# PFDN5 Prefoldin subunit 5 in Bos taurus

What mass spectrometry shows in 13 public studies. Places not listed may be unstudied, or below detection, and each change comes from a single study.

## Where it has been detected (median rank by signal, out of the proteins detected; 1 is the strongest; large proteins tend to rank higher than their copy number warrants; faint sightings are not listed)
- submandibular gland  no. 810 of 3100 (1 study)
- vitreous humor  no. 590 of 1200 (1 study)
- testis  no. 1300 of 4400 (1 study)
- MDBK cells (Bos taurus with Caprine alphaherpesvirus 1)  no. 1300 of 3100 (1 study)
- 8-12 cell embryo  no. 900 of 1600 (1 study)
- MDBK cells  no. 1300 of 3100 (1 study)
- rumen epithelium  no. 1300 of 3000 (1 study)
- 4-6 cell embryo  no. 980 of 1600 (1 study)
- granulosa cells  no. 1600 of 4100 (1 study)
- embryo  no. 1100 of 1700 (1 study)
- corpus luteum  no. 1200 of 1700 (1 study)
- kidney  no. 2400 of 5200 (1 study)
- arcuate nucleus  no. 2300 of 4300 (1 study)
- anterior pituitary  no. 2200 of 3800 (1 study)

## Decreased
- heat inactivation after EV depletion vs no heat inactivation, in small extracellular vesicles isolated by ultracentrifugation from foetal bovine serum: 1.9x (n=3)
- heat inactivation after EV depletion vs heat inactivation before EV depletion, in small extracellular vesicles isolated by ultracentrifugation from foetal bovine serum: 1.7x (n=3)